# Myrf Myelin regulatory factor, Rattus norvegicus

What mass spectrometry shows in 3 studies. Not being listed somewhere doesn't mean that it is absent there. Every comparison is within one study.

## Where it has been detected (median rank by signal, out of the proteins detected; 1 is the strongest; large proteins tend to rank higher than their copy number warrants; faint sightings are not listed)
* INS-1 cells  #2900 of 5000 (1 study)
* INS-1E cells  #7100 of 10000 (1 study)

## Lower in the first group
* rat INS-1E insulinoma cells | thapsigargin 200 nM (16 h) vs untreated | 3.2× (n=2)
* rat INS-1E insulinoma cells | thapsigargin 200 nM (24 h) vs untreated | 4.3× (n=2)